## Escherichia coli waaZ (Probable 3-deoxy-manno-octulosonic acid transferase) [P27241]

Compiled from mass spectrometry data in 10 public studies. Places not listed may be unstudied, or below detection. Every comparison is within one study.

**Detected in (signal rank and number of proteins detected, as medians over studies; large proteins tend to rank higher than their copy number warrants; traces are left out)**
* cultured cells (Escherichia coli with Escherichia virus T7)  rank 1300 of 2700 (1 study)
* cultured cells  rank 1500 of 2400 (6 studies, 870 to 2000)

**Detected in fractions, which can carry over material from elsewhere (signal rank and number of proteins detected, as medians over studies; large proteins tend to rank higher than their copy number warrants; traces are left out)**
* cultured cells, membrane vesicles, gradient fraction 2  rank 180 of 760 (1 study)
* cultured cells, membrane vesicles, gradient fraction 4  rank 300 of 2000 (1 study)
* cultured cells, membrane vesicles, gradient fraction 5  rank 300 of 2000 (1 study)
* cultured cells, membrane vesicles, gradient fraction 6  rank 320 of 2000 (1 study)
* cultured cells, membrane vesicles, gradient fraction 3  rank 300 of 1600 (1 study)
* cultured cells, membrane vesicles, gradient fraction 7  rank 410 of 2000 (1 study)
* cultured cells, membranes  rank 430 of 2000 (1 study)
* cultured cells, membrane vesicles  rank 420 of 1500 (1 study)
* cultured cells, membrane vesicles, gradient fraction 11  rank 480 of 1900 (1 study)
* cultured cells, membrane vesicles, gradient fraction 8  rank 520 of 2000 (1 study)

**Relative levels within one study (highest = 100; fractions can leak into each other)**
* fractions of cultured cells: membrane vesicles, gradient fraction 4 100, membrane vesicles, gradient fraction 5 87, membrane vesicles, gradient fraction 3 86, membrane vesicles, gradient fraction 6 78, down to membrane vesicles 44

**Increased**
* sdsR deletion vs wild type [Escherichia coli K-12 MG1655 cells grown in Gutnick minimal medium and nitrogen-starved for 24 h]: 1.4-fold (n=3)
* 5x rnpA49 amplification vs rnpA49 parent, both at 30 C [Escherichia coli K-12 MG1655 cultures]: 1.3-fold (n=2)

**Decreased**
* editing-deficient IleRS vs wild-type IleRS, both with clpB deletion and valine added [Escherichia coli K-12 cells]: quantified only in wt Val (n=4)
* valine added vs no addition, editing-deficient IleRS [Escherichia coli K-12 cells]: quantified only in ed blank (n=4)